== Importin N-terminal domain-containing protein (GLYMA_16G023700), Glycine max ==

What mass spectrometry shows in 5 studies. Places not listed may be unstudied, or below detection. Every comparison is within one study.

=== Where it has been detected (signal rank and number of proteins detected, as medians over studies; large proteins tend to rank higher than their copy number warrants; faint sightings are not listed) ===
leaf	#1500 of 7200 (1 study)
seed	#1100 of 3500 (1 study)
radicle	#1300 of 3100 (1 study)
alternative protein food	#2200 of 4300 (1 study)
root	#2600 of 5500 (1 study)